== CPT2, Carnitine O-palmitoyltransferase 2, mitochondrial, Equus caballus [F6XKH9] ==

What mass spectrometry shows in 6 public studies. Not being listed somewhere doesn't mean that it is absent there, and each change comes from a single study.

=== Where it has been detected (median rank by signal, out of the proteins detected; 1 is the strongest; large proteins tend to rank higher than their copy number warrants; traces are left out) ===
* right ventricle  rank 190 of 4600 (1 study)
* left atrium  rank 260 of 3100 (3 studies, 170 to 550)
* left ventricle  rank 340 of 3600 (2 studies, 170 to 510)
* right atrium  rank 370 of 3900 (2 studies, 190 to 550)
* endometrium  rank 760 of 2000 (1 study)
* myofibroblasts  rank 1600 of 3200 (1 study)
* common digital extensor tendon  rank 2400 of 3800 (1 study)
* deep digital flexor tendon  rank 2400 of 3900 (1 study)
* superficial digital flexor tendon  rank 2800 of 4600 (1 study)